**Effect of Zika virus infection on IGF2BP2-associated proteins in human Huh7.5 hepatoma cells**

HA-tagged IGF2BP2 was immunoprecipitated from Huh7.5 hepatoma cells that were either infected with Zika virus (strain H/PF/2013) for two days or mock-infected, to see how infection remodels the protein partners of this viral RNA-binding host factor. Zika virus replicates its RNA genome within ER-derived replication organelles, where IGF2BP2 accumulates during infection.

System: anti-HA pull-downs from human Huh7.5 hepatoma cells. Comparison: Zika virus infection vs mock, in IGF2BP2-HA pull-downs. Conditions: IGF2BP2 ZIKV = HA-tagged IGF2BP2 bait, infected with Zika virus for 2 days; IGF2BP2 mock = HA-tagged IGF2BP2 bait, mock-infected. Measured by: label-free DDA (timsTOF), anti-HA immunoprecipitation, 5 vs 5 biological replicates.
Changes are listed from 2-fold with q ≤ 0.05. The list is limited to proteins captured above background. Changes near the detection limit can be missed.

Of 974 proteins tested, none was higher and 3 lower in “IGF2BP2 ZIKV” than in “IGF2BP2 mock”.

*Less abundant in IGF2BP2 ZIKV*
• ADAR, Double-stranded RNA-specific adenosine deaminase [6.3x, 4/4 agree]
• QKI, KH domain-containing RNA-binding protein QKI [4.2x, 5/5 agree]
• UPF1, Regulator of nonsense transcripts 1 [3.7x, 5/5 agree]

The partners that decline with infection include three RNA-binding proteins: the dsRNA editing enzyme ADAR, the splicing regulator QKI and the nonsense-mediated decay helicase UPF1. UPF1 is known to be targeted by the Zika virus capsid protein, so lower co-purification could partly reflect reduced cellular levels rather than a loss of interaction alone.